# tyrS, Tyrosine--tRNA ligase in Helicobacter pylori [Q9ZL69]

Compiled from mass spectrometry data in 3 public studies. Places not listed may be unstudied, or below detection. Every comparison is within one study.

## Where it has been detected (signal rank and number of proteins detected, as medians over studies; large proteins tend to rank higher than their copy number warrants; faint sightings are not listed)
- cultured cells | no. 400 of 1100 (3 studies, 230 to 760)

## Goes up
- trypsin shaving vs no trypsin, 10 min, unfixed cells — shaving supernatant of live Helicobacter pylori strain J99 cells — 2.4x (n=4)
- trypsin shaving vs no trypsin, 20 min, unfixed cells — shaving supernatant of live Helicobacter pylori strain J99 cells — 2.8x (n=4)
- trypsin shaving vs no trypsin, 30 min, unfixed cells — shaving supernatant of live Helicobacter pylori strain J99 cells — 2.6x (n=4)
- trypsin shaving vs no trypsin, 30 min, PFA-fixed cells — shaving supernatant of live Helicobacter pylori strain J99 cells — 1.5x (n=4)